== col-138 COLlagen in Caenorhabditis elegans ==

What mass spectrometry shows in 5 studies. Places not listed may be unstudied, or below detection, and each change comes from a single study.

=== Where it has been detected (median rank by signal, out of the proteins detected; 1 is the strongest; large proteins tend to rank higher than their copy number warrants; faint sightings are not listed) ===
young adult; no. 2100 of 5200 (2 studies, 1900 to 2300)
whole body; no. 2600 of 4900 (2 studies, 2300 to 3000)

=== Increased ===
day 6 vs day 0, wild type, in insoluble protein aggregates from Caenorhabditis elegans: 1.8× (n=3)
day 5 vs day 1 of adulthood, wild type, in whole adult C. elegans worms: 5.6× (n=4)

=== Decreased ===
cisplatin (300 ug/ml, 6 h) vs untreated, in 1-day-old adult Caenorhabditis elegans wild-type worms: 3.6× (n=4)
cisplatin (300 ug/ml, 6 h) vs untreated, in sek-1 mutants, in 1-day-old adult Caenorhabditis elegans sek-1 mutant worms: 5.5× (n=4)